Slc4a7, Sodium bicarbonate cotransporter 3 in Mus musculus

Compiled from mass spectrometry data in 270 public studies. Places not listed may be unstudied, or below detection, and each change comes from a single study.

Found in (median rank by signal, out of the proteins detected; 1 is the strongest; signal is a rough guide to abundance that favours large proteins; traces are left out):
• colon epithelium (Mus musculus with Citrobacter rodentium) — no. 580 of 6300 (1 study)
• Th2 cells — no. 1100 of 7200 (2 studies, 750 to 1400)
• colon epithelial cells — no. 1000 of 5800 (4 studies, 680 to 1200)
• neural retina — no. 1100 of 6200 (2 studies, 820 to 1400)
• brain endothelial cells — no. 1300 of 4900 (4 studies, 220 to 2400)
• MIN6 cells — no. 1500 of 5600 (2 studies, 1300 to 1600)
• nucleus pulposus — no. 1300 of 4300 (1 study)
• MH22a cells — no. 1600 of 6300 (1 study)
• retina — no. 1400 of 4500 (11 studies, middle half 1200 to 1800)
• Th17 cells — no. 1500 of 4600 (2 studies, 1400 to 1500)
• intestinal crypts — no. 1400 of 4100 (1 study)
• ML-1 cells — no. 1800 of 7000 (1 study)
• dentate gyrus — no. 1500 of 4700 (1 study)
• proximal colon — no. 1700 of 5900 (1 study)
• lymph node T cells — no. 1900 of 7000 (1 study)
• distal colon — no. 1800 of 6000 (1 study)
• cecum — no. 1500 of 4200 (1 study)
• lung fibroblasts — no. 2000 of 7100 (1 study)
• cultured hippocampal neurons — no. 1600 of 4400 (1 study)
• LLC cells — no. 2000 of 5500 (1 study)
• γδT17 cells — no. 2200 of 6100 (1 study)
• N9 microglia — no. 2200 of 6300 (1 study)
• intestine — no. 2400 of 7600 (3 studies, 1800 to 4400)
• colon absorptive progenitor cells — no. 1100 of 1600 (1 study)
• gastruloids — no. 2000 of 5000 (1 study)
• intestinal organoids — no. 2100 of 5300 (2 studies, 1800 to 2400)
• osteoclasts — no. 1800 of 3400 (1 study)
• cortical astrocytes — no. 2500 of 6500 (1 study)
• hepatoma cells — no. 2800 of 8600 (1 study)
• hippocampal neurons — no. 2600 of 7300 (2 studies, 2300 to 3000)
• C2C12 myotubes — no. 2300 of 5400 (2 studies, 2100 to 2400)
• embryonic stem cells — no. 2300 of 5700 (12 studies, middle half 2200 to 3400)
• granulosa cells — no. 1800 of 3200 (1 study)
• KP-1 cells — no. 2000 of 3600 (1 study)
• mixed forebrain culture — no. 1900 of 3300 (1 study)
• colon — no. 2000 of 3900 (7 studies, 1500 to 5000)
• KPK cells — no. 2000 of 3700 (1 study)
• Hepa 1-6 cells — no. 2600 of 6100 (2 studies, 1800 to 3400)
• B16 cells — no. 2600 of 5600 (1 study)
• gonadal white adipocytes — no. 3000 of 7600 (1 study)
• somites — no. 3000 of 7500 (1 study)
• brown adipose tissue — no. 2800 of 6600 (2 studies, 610 to 5000)
• intestinal epithelial cells — no. 2900 of 7300 (1 study)
• pancreatic islets — no. 3000 of 7200 (4 studies, 2200 to 3700)
• large intestine — no. 3000 of 7300 (1 study)
• LM3 cells — no. 2700 of 5800 (1 study)
• iKras PDAC cells — no. 2500 of 5100 (1 study)
• brain — no. 2900 of 6600 (17 studies, middle half 2400 to 3900)
• embryonic fibroblasts — no. 3000 of 6700 (15 studies, middle half 2200 to 4200)
• pancreatic cancer cells — no. 3000 of 7100 (1 study)
• bone marrow inflammatory monocytes — no. 3000 of 6700 (1 study)
• CD8+ T cells — no. 3100 of 6900 (6 studies, 2000 to 4300)
• striatum — no. 3400 of 8300 (2 studies, 2900 to 4000)
• anterior presomitic mesoderm — no. 3300 of 7500 (1 study)
• cerebral cortex — no. 3200 of 7000 (5 studies, 2700 to 4300)
• E0771 cells — no. 3000 of 6000 (1 study)
• small intestine — no. 2800 of 5200 (1 study)
• spinal cord stem cell cultures — no. 3400 of 7700 (1 study)
• hippocampus — no. 2800 of 5300 (21 studies, middle half 2300 to 3400)
• CLU177 cells — no. 2600 of 4100 (1 study)
• spinal cord neural stem cells — no. 2900 of 5400 (1 study)
• neuroblastoma tumor — no. 3600 of 8200 (2 studies, 3400 to 3900)
• primary neurons — no. 3900 of 9200 (1 study)
• cortex — no. 2600 of 4200 (1 study)
• heart — no. 3100 of 5900 (1 study)
• immortalized bone marrow-derived macrophages — no. 2900 of 5100 (1 study)
• kidney — no. 4300 of 11000 (1 study)
• visceral adipose tissue — no. 3900 of 8700 (1 study)
• NIH-3T3 cells — no. 3300 of 6200 (2 studies, 3100 to 3500)
• J774A.1 cells — no. 3200 of 5900 (1 study)
• B16-F10 cells — no. 3600 of 7400 (1 study)
• immortalized macrophages — no. 3000 of 4900 (1 study)
• colon (Mus musculus with Citrobacter rodentium) — no. 2900 of 4700 (1 study)
• CD4+ T cells — no. 3600 of 7100 (3 studies, 3500 to 4100)
• NSC-34 cells — no. 3400 of 6300 (1 study)
• bone marrow-derived macrophages — no. 3400 of 6400 (4 studies, 2000 to 4100)
• cortical neurons — no. 3600 of 6900 (3 studies, 3400 to 4500)
• neural stem cells — no. 3500 of 6500 (2 studies, 2000 to 5000)
• Ba/F3 cells — no. 3100 of 4900 (1 study)
• posterior presomitic mesoderm — no. 3800 of 7400 (1 study)
• glomerulus — no. 3200 of 5300 (2 studies, 2300 to 4100)
• subcutaneous adipose tissue — no. 4200 of 8700 (1 study)
• MutuDC cells — no. 3600 of 6400 (1 study)
• testis — no. 3900 of 7200 (3 studies, 2100 to 5300)
• BV-2 cells — no. 3800 of 7100 (2 studies, 2900 to 4800)
• mIMCD-3 cells — no. 3200 of 5100 (2 studies, 3100 to 3300)
• tenocytes — no. 3600 of 6200 (1 study)
• pericytes — no. 3200 of 5000 (1 study)
• ileum — no. 3600 of 6100 (1 study)
• CGR8 cells — no. 3600 of 6000 (1 study)
• prefrontal cortex — no. 3700 of 6300 (2 studies, 3500 to 3800)
• preosteoclasts — no. 3400 of 5600 (1 study)
• retinal progenitor cells — no. 3200 of 4700 (1 study)
• calvarial osteoblasts — no. 3300 of 4800 (1 study)
• IMG microglial cells — no. 4200 of 7700 (2 studies, 4100 to 4200)
• diaphragm — no. 3700 of 6100 (1 study)
• neocortex — no. 3500 of 5100 (1 study)
• blood progenitor cells — no. 4400 of 8300 (1 study)
• cytotoxic T cells — no. 4000 of 6700 (4 studies, 2600 to 4000)
• RAW264.7 cells — no. 3500 of 5100 (4 studies, 720 to 3700)
• liver — no. 5100 of 11000 (1 study)
• cerebellum — no. 3900 of 6000 (1 study)
• mini-oocytes — no. 3900 of 6000 (1 study)
• embryo — no. 3800 of 5700 (1 study)
• hematopoietic progenitor cells — no. 4100 of 6600 (1 study)
• muscle stem cells — no. 4400 of 6900 (1 study)
• fibroblasts — no. 4800 of 7900 (1 study)
• B cells — no. 4600 of 7200 (2 studies, 4600 to 4700)
• pancreas — no. 4900 of 7900 (1 study)
• podocytes — no. 4800 of 7400 (1 study)
• spinal cord — no. 4700 of 6900 (1 study)
• thoracic aorta — no. 5000 of 7900 (1 study)
• spinal cord macrophages — no. 5200 of 8400 (1 study)
• stomach — no. 5000 of 7700 (3 studies, 4100 to 5200)
• cultured microglia — no. 4800 of 7000 (1 study)
• C2C12 cells — no. 4900 of 7200 (1 study)
• ovary — no. 5200 of 7900 (1 study)
• embryo head — no. 5100 of 7400 (1 study)
• hippocampal graft (Homo sapiens with Mus musculus) — no. 5200 of 7600 (1 study)
• thalamus — no. 6000 of 8800 (1 study)
• glomeruli — no. 6800 of 9700 (1 study)

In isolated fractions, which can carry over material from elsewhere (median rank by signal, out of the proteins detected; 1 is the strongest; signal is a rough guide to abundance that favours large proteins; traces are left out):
• embryonic stem cells, cell surface — no. 49 of 1000 (1 study)
• M1 myeloid leukemia cells, cell surface — no. 51 of 800 (1 study)
• B16-F1R2 cells, extracellular vesicles — no. 220 of 1500 (1 study)
• B16-F1 cells, extracellular vesicles — no. 220 of 1500 (1 study)
• E0771 LM2 cells, plasma membrane — no. 480 of 3300 (1 study)
• intestine, integral membranes — no. 370 of 1900 (1 study)
• B16-F10 cells, extracellular vesicles — no. 340 of 1500 (1 study)
• intestinal organoids, mitochondria — no. 630 of 2700 (1 study)
• mesothelial cells, membranes — no. 960 of 6000 (1 study)
• dermal microvascular endothelial cells, extracellular vesicles — no. 760 of 3300 (1 study)
• MH-S cells, extracellular vesicles — no. 920 of 4300 (1 study)
• T-cell blasts, exosomes — no. 850 of 3100 (1 study)
• T-cell blasts, T-cell immunological synaptosomes — no. 880 of 3300 (1 study)
• small intestinal epithelial cells, membranes — no. 1400 of 6400 (1 study)
• brain, membranes — no. 1300 of 4600 (1 study)
• bone marrow, membranes — no. 1900 of 8900 (1 study)
• hippocampus, synaptosomes — no. 1900 of 8100 (1 study)
• cerebral cortex, synaptoneurosomes — no. 2200 of 8600 (1 study)

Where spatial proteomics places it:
• plasma membrane — cortical neurons

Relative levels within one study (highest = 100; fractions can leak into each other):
• brain 100, kidney 58, liver 40
• fractions of 4T1 cells: motile vesicles 100, small extracellular vesicles 45, blebbisomes 35, large extracellular vesicles 34, down to 2800 g pellet 32

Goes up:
• LPS + IL-4 stimulation vs naive — primary B cells from mouse lymph nodes, activated in culture — 5× (n=3)
• activated vs naive — primary B cells from mouse lymph nodes — 2.3× (n=3)
• LPS and IL-4 (24 h) vs naive — CD19+ B cells sorted from lymph nodes of adult C57BL/6 mice — 1.7× (n=3)
• TLR9 ligand added vs none, in wild-type B cells stimulated with anti-IgM and anti-CD40 — splenic CD23+ B cells from mice, purified and stimulated in vitro — 3.4× (n=4)
• TLR9 ligand added vs none, in Rock1 knockout B cells stimulated with anti-IgM and anti-CD40 — splenic CD23+ B cells from mice, purified and stimulated in vitro — 3.3× (n=4)
• anti-CD40 + IL-4 (40 h) vs naive — B cells purified from lymph nodes of adult C57BL/6 mice — 3.7× (n=3)
• anti-IgM + anti-CD40 (40 h) vs naive — B cells purified from lymph nodes of adult C57BL/6 mice — 1.7× (n=3)
• anti-IgM + anti-CD40 + IL-4 (40 h) vs naive — B cells purified from lymph nodes of adult C57BL/6 mice — 5.6× (n=3)
• anti-IgM + IL-4 (40 h) vs naive — B cells purified from lymph nodes of adult C57BL/6 mice — 4× (n=3)
• leukemia with heterozygous mutant IL7R vs control pro/pre-B cells — sorted CD45-intermediate B220-intermediate IgM-negative pro- and pre-B cell precursors from bone marrow of mice — 1.8× (n=3)
• FOXK1 overexpression vs empty vector, non-stimulated — primary CD4+ T cells from mice transduced with a Foxk1 vector vs primary CD4+ T cells from mice transduced with an empty vector — 1.5× (n=4)
• CD3/CD28 activation for 24 h vs non-stimulated, empty vector — primary CD4+ T cells from mice transduced with an empty vector — 2.3× (n=4)
• CD3/CD28 activation for 48 h vs non-stimulated, empty vector — primary CD4+ T cells from mice transduced with an empty vector — 3.6× (n=4)
• CD3/CD28 stimulation for 48 h vs not stimulated, Foxk1 knockout — CD8+ T cells from wild-type mice — 6.9× (n=4)
• wild-type C. rodentium-attached cells (6 dpi) vs uninfected — EpCAM+ colonic epithelial cells sorted from distal colon of C57BL/6 mice — 1.9× (n=3)
• CRM12 C. rodentium-attached cells (6 dpi) vs uninfected — EpCAM+ colonic epithelial cells sorted from distal colon of C57BL/6 mice — 2× (n=3)
• 48 h of epiblast-like cell induction vs untreated — mouse embryonic stem cells (E14TG2a) differentiated towards epiblast-like cells — 1.8× (n=4)
• 72 h of epiblast-like cell induction vs untreated — mouse embryonic stem cells (E14TG2a) differentiated towards epiblast-like cells — 3.6× (n=4)
• serum/LIF steady state vs 2iL ground state — mouse E14Tg2a embryonic stem cells — 1.9× (n=3)
• epiblast-like stem cells (72 h) vs 2iL ground state — mouse E14Tg2a embryonic stem cells — 1.6× (n=3)
• 2iL to serum/LIF for 7 days vs 2iL — mouse E14Tg2a embryonic stem cells — 2.2× (n=3)
• Kras G12D induction (doxycycline 24 h) vs uninduced — RNA-crosslinked protein interface fraction (OOPS) of mouse iKras pancreatic ductal adenocarcinoma cells — 1.7× (n=6)
• LPS (24 h) vs untreated, in wild type cells — immortalized adult-derived mouse microglial (IMG) cells — 2.5× (n=3)
• LPS (24 h) vs untreated, in Kdm5b knockout cells — immortalized adult-derived mouse microglial (IMG) cells — 2.4× (n=3)
• LPS (12 h) vs untreated — immortalised bone marrow-derived macrophages (iBMDM) from mice, control sgRNA — 1.7× (n=4)
• Pam3CSK4 (100 ng/mL, 6 h) vs untreated — immortalized bone-marrow-derived macrophages from mice — 2.2× (n=3)
• LPS (24 h) vs untreated — immortalized mouse macrophages (wild type) — 2.2× (n=3)
• LPS (24 h) vs untreated, in MARCKS knockout cells — immortalized mouse macrophages with CRISPR MARCKS knockout — 1.8× (n=3)
• wild-type Citrobacter rodentium infection vs uninfected — intestinal epithelial cells isolated from the colon of mice — 1.3× (n=2)
• differentiated enterocyte-like state (Wnt inhibition with IWP-2) vs crypt-like state (Wnt stimulation with CHIR99021) — mini-gut organoids grown from mouse Lgr5+ intestinal stem cells in Matrigel — 2.5× (n=3)
• differentiated (Wnt inhibition, IWP-2) vs crypt-like (Wnt stimulation, CHIR99021) — mini-gut organoids grown in Matrigel from mouse Lgr5+ intestinal stem cells — 2.6× (n=3)
• Coxiella burnetii infection vs uninfected — extracellular vesicles from J774 mouse macrophage cultures — 1.6×
• Foxn1 overexpression vs GFP control, both in normoxia — cultured mouse keratinocytes co-cultured with dermal fibroblasts — 1.7×
• Foxn1 overexpression vs GFP control, both in hypoxia — cultured mouse keratinocytes co-cultured with dermal fibroblasts — 2.9×
• IL-4 and IL-33 vs untreated — cultured primary mouse mast cells — 2.3× (n=4)
• IgE, IL-4 and IL-33 vs untreated — cultured primary mouse mast cells — 2.1× (n=4)
• osmotic stress (sucrose 450 mosm/L, 24 h) vs control medium, both Bpgm knockdown — mouse embryonic fibroblast (MEF) cells — 2.5× (n=5)
• 4F mini-oocytes (day 21) vs in vivo fully grown oocytes — oocyte-like cells (mini-oocytes) induced in culture from mouse embryonic stem cells vs fully grown oocytes collected from ovaries of mice — 1.5× (n=3)
• RANKL vs no RANKL, both with M-CSF and arginine — preosteoclasts derived from mouse bone marrow cells cultured with M-CSF — 3.3× (n=4)
• IFN-γ and LPS (24 h) vs untreated — mouse RAW264.7 macrophage cell line — 3.3× (n=3, technical repeats)
• LPS vs untreated, in ROSA control knockout cells — RAW264.7-Dox-Cas9 mouse macrophage cells with Cas9 induced by doxycycline — 2× (n=3)
• high-fat diet vs control diet — subcutaneous white adipose tissue of adult male C57BL/6 mice — 1.9× (n=6)
• NHWD870 (4 mg/kg, 3 weeks) vs untreated — testis of six-week-old male C57 mice — 1.3× (n=3)
• IL-1β and IL-23 (psoriatic) vs IL-7 alone (homeostatic) — in vitro-expanded IL-17-producing γδ T cells from mouse lymph nodes — 2× (n=12)

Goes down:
• rapamycin vs no rapamycin, both with anti-IgM + anti-CD40 + IL-4 — primary B cells from mouse lymph nodes, activated in culture — 1.6× (n=3)
• quizartinib (24 h) vs untreated — mouse Ba/F3 cells expressing FLT3-ITD with the insertion in the tyrosine kinase domain — 2.5× (n=4)
• LPS plus dexamethasone vs LPS alone (24 h) — bone marrow-derived macrophages differentiated in vitro with M-CSF from C57BL/6J mice — 1.7× (n=4)
• PD184352 (2 uM) vs no inhibitor, both GP33-stimulated for 24 h — CD8 T cells sorted from lymph nodes of P14 TCR-transgenic mice after in vitro peptide stimulation — 2.8× (n=3)
• Tmed10 knockout vs non-targeting control sgRNA — anti-CD3-activated CD8 T cells from spleens of OT-I/Cas9 mice, expanded in culture — 1.9× (n=6)
• germ-free vs conventional microbiota — cecum of adult female C57BL/6J mice — 2.5× (n=7)
• ZNG1 mutant vs wild type, both with Beng50 — cultured mouse cells with mutant ZNG1 vs cultured mouse cells with wild-type ZNG1 — 1.9× (n=4)
• 48 h vs 0 h — mouse embryonic stem cell-derived gastruloids — 2× (n=3)
• 72 h vs 0 h — mouse embryonic stem cell-derived gastruloids — 1.6× (n=3)
• 96 h vs 0 h — mouse embryonic stem cell-derived gastruloids — 1.5× (n=3)
• 120 h vs 0 h — mouse embryonic stem cell-derived gastruloids — 1.8× (n=3)
• Slc33a1 knockout with empty vector vs Slc33a1 cDNA add-back — Slc33a1 knockout KPK mouse lung cancer cells — 1.4× (n=3)
• day 3 vs day 1 after plating, wild-type Erk1 — NIH3T3 mouse fibroblast stable clones expressing human Erk1 — 3× (n=3)
• beta-cell Vps41 knockout vs floxed control — pancreatic islets of female mice — 3× (n=3)
• Rho P23H/WT retinitis pigmentosa model vs wild type — retinas of adult C57BL/6J mice — 1.6× (n=8)
• pathogenic Th2 (TSLP + anti-GITR) vs classical Th2 polarisation, in HDAC1 knockout cells — in vitro polarised CD4+ T cells from spleen and lymph nodes of mice — 1.4× (n=4)

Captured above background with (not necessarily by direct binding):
• hydroxylamine-treated vs no-hydroxylamine control, untreated cells — acyl-biotin exchange pull-downs from immortalized mouse bone marrow-derived macrophages — 8× (n=3)
• hydroxylamine-treated vs no-hydroxylamine control, LPS-stimulated cells — acyl-biotin exchange pull-downs from immortalized mouse bone marrow-derived macrophages — 9.2× (n=3)
• neurofascin-155-TurboID proximity labelling vs no-TurboID control — streptavidin pull-downs from sternocleidomastoid muscle of biotin-injected mice — quantified only in Nfasc-TurboID (n=2)

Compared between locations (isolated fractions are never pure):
• MoVes vs small EVs — extracellular vesicles from mouse 4T1 breast cancer cells — 2.5× higher (n=3)
• MoVes vs large EVs — extracellular vesicles from mouse 4T1 breast cancer cells — 2.4× higher (n=3)
• cerebellum vs hippocampus, males — Mus musculus synaptic membranes — 2.2× lower (n=4)
• cTECs vs mTECs — Mus musculus — 1.4× lower (n=3)
• distal vs proximal colon epithelium — Mus musculus — 1.6× lower (n=4)
• BFP-positive vs reporter-negative cells — FACS-sorted cells from mouse embryonic stem cell-derived gastruloids — 1.7× lower (n=3)
• kidney vs brain — Mus musculus — 1.8× lower (n=2)
• liver vs brain — Mus musculus — 2.5× lower (n=2)
• mesangial cells vs endothelial cells — Mus musculus — quantified only in mesangial (n=5)
• TIS vs parental cell lysate — Mus musculus T-cell blasts — 33× higher (n=3)
• exosomes vs parental cell lysate — Mus musculus T-cell blasts — 51× higher (n=3)
• TIS vs parental cell lysate — Mus musculus T-cell blasts — 66× higher (n=3)
• exosomes vs parental cell lysate — Mus musculus T-cell blasts — 53× higher (n=3)

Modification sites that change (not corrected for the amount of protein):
• S1008 phosphorylation (Q8BTY2): Ybx1 shRNA knockdown vs non-targeting shRNA — mouse Ba/F3 pro-B cells expressing JAK2 V617F — quantified only in Ybx1 knockdown (n=4)
• S1033 phosphorylation (Q8BTY2): HBSS starvation (1 h) vs fed DMEM, in ULK1-re-expressing cells — ULK1/ULK2 double knockout mouse embryonic fibroblasts — 1.6× lower (n=5)
• S238 phosphorylation (Q8BTY2): 72 h of epiblast-like cell induction vs untreated — mouse embryonic stem cells (E14TG2a) differentiated towards epiblast-like cells — 4.2× higher (n=4)
• S250 phosphorylation (Q8BTY2): insulin (100 nM, 10 min) vs no insulin, in control cells — mouse 3T3-L1 adipocytes differentiated in culture — 3.6× lower (n=6)
• S250 phosphorylation (Q8BTY2): insulin (100 nM, 10 min) vs no insulin, in dexamethasone-treated cells — mouse 3T3-L1 adipocytes differentiated in culture — 2.4× lower (n=4)
• S250 phosphorylation (Q8BTY2): antimycin A vs untreated, both insulin-stimulated — mouse 3T3-L1 adipocytes differentiated in culture — 8.8× higher (n=4)
• S250 phosphorylation (Q8BTY2): antimycin A vs untreated, both unstimulated — mouse 3T3-L1 adipocytes differentiated in culture — 3.4× higher (n=4)
• S250 phosphorylation (UID122733): 0.1 Gy X-rays vs unirradiated, 0.5 h after irradiation — mouse IB10 embryonic stem cells — 1.5× lower (n=6)
• S263 phosphorylation (UID29094): 1 Gy X-rays vs unirradiated, 5 min after irradiation — mouse IB10 embryonic stem cells — 3.8× higher (n=6)
• S271 phosphorylation (Q8BTY2): dexamethasone vs untreated, both insulin-stimulated — mouse 3T3-L1 adipocytes differentiated in culture — 1.9× lower (n=4)
• S271 phosphorylation (Q8BTY2): JAK2 V617F vs wild-type JAK2, both untreated — mouse Ba/F3 pro-B cells expressing JAK2 — 7.4× higher (n=4)
• S271 phosphorylation (Q8BTY2): EPO vs untreated, wild-type JAK2 — mouse Ba/F3 pro-B cells expressing JAK2 — 6.9× higher (n=4)
• S271 phosphorylation (Q8BTY2): 24 h of epiblast-like cell induction vs untreated — mouse embryonic stem cells (E14TG2a) differentiated towards epiblast-like cells — 3.6× higher (n=4)
• S271 phosphorylation (Q8BTY2): 72 h of epiblast-like cell induction vs untreated — mouse embryonic stem cells (E14TG2a) differentiated towards epiblast-like cells — 6.4× higher (n=4)
• S275 phosphorylation (Q8BTY2): antimycin A vs untreated, both insulin-stimulated — mouse 3T3-L1 adipocytes differentiated in culture — 2× higher (n=4)
• S275 phosphorylation (Q8BTY2): EPO vs untreated, wild-type JAK2 — mouse Ba/F3 pro-B cells expressing JAK2 — 2.1× higher (n=4)
• S275 phosphorylation (Q8BTY2): Ybx1 shRNA knockdown vs non-targeting shRNA — mouse Ba/F3 pro-B cells expressing JAK2 V617F — 1.9× lower (n=4)
• S275 phosphorylation (Q8BTY2): HBSS starvation (1 h) vs fed DMEM, in ULK1-re-expressing cells — ULK1/ULK2 double knockout mouse embryonic fibroblasts — 1.7× lower (n=5)
• S89 phosphorylation (Q8BTY2): dexamethasone vs untreated, both insulin-stimulated — mouse 3T3-L1 adipocytes differentiated in culture — 1.9× lower (n=4)
• S89 phosphorylation (Q8BTY2): dexamethasone vs untreated, both unstimulated — mouse 3T3-L1 adipocytes differentiated in culture — 1.9× lower (n=4)
• S89 phosphorylation (Q8BTY2): Ybx1 shRNA knockdown vs non-targeting shRNA — mouse Ba/F3 pro-B cells expressing JAK2 V617F — 2.4× lower (n=4)
• S89 phosphorylation (Q8BTY2): quizartinib (24 h) vs untreated — mouse Ba/F3 cells expressing FLT3-ITD with the insertion in the juxtamembrane domain — 1.8× lower (n=4)
• S89 phosphorylation (Q8BTY2): 72 h of epiblast-like cell induction vs untreated — mouse embryonic stem cells (E14TG2a) differentiated towards epiblast-like cells — 4.9× higher (n=4)
• S960 phosphorylation (Q8BTY2): insulin stimulation vs no insulin, both untreated — 3T3-L1 adipocytes differentiated in culture from fibroblasts — 1.7× lower (n=4)
• S960 phosphorylation (Q8BTY2): insulin (100 nM, 10 min) vs no insulin, in control cells — mouse 3T3-L1 adipocytes differentiated in culture — 1.8× lower (n=6)
• S960 phosphorylation (Q8BTY2): TNF vs untreated, both insulin-stimulated — mouse 3T3-L1 adipocytes differentiated in culture — 1.7× higher (n=4)
• S960 phosphorylation (Q8BTY2): antimycin A vs untreated, both insulin-stimulated — mouse 3T3-L1 adipocytes differentiated in culture — 1.9× higher (n=4)
• S960 phosphorylation (Q8BTY2): MEK inhibitor vs DMSO — mouse Ba/F3 pro-B cells expressing JAK2 V617F — 2.3× higher (n=4)
• S960 phosphorylation (Q8BTY2): Ybx1 shRNA knockdown vs non-targeting shRNA — mouse Ba/F3 pro-B cells expressing JAK2 V617F — 1.9× lower (n=4)
• S960 phosphorylation (Q8BTY2): TrkC D240A;D242A knock-in vs wild type — cortex of 4-6 week-old mice — 1.4× higher (n=4)
• S960 phosphorylation (Q8BTY2): 72 h of epiblast-like cell induction vs untreated — mouse embryonic stem cells (E14TG2a) differentiated towards epiblast-like cells — 2.3× higher (n=4)
• S960 phosphorylation (Q8BTY2): high KCl (56 mM, 5 min) vs low KCl (5.6 mM, 5 min) — cultured hippocampal neurons from mouse embryos (DIV21) — 2.3× lower (n=4)
• S960 phosphorylation (Q8BTY2): TrkC D240A;D242A knock-in vs wild type — hippocampus of 4-week-old mice — 1.3× higher (n=4)
• S960 phosphorylation (Q8BTY2): 450 mOsm/l medium vs 350 mOsm/l control, both at 37 °C — quiescent primary lung fibroblasts from mice, grown to confluence in culture — 1.5× higher (n=2)
• S960 phosphorylation (Q8BTY2): day 3 vs day 1 after plating, Erk1 R84H — mouse NIH3T3 cell clones stably expressing human Erk1 — 2.3× lower (n=3)
• S976 phosphorylation (Q8BTY2): 4OHT induction of cRAF-ErT2 (2 h) vs non-induced, both with DMSO — Erk1-knockout, Erk2-null mouse embryonic stem cells expressing analogue-sensitive Erk2 Q103A and inducible cRAF-ErT2 — 1.4× higher (n=3)
• S994 phosphorylation (Q8BTY2): norepinephrine (30 min) vs untreated — isolated pancreatic islets of mice — 1.4× lower (n=3)
• T276 phosphorylation (Q8BTY2): insulin (100 nM, 10 min) vs no insulin, in control cells — mouse 3T3-L1 adipocytes differentiated in culture — 1.9× lower (n=6)
• T276 phosphorylation (Q8BTY2): antimycin A vs untreated, both insulin-stimulated — mouse 3T3-L1 adipocytes differentiated in culture — 2.1× higher (n=4)
• T951 phosphorylation (Q8BTY2): insulin stimulation vs no insulin, both untreated — 3T3-L1 adipocytes differentiated in culture from fibroblasts — 2.6× lower (n=4)
• T951 phosphorylation (Q8BTY2): LY2090314 (100 nM, 20 min) vs DMSO — mouse 3T3-L1 adipocytes differentiated in culture — 1.6× higher (n=4)
• Y132 phosphotyrosine (Q8BTY2): Fgfr2 lacking exon 18 vs full-length Fgfr2 — mouse NMuMG mammary epithelial cells stably expressing the indicated construct — 2× lower (n=3)
• Y49 phosphotyrosine (Q8BTY2): Fgfr2 lacking exon 18 vs full-length Fgfr2 — mouse NMuMG mammary epithelial cells stably expressing the indicated construct — 1.7× higher (n=3)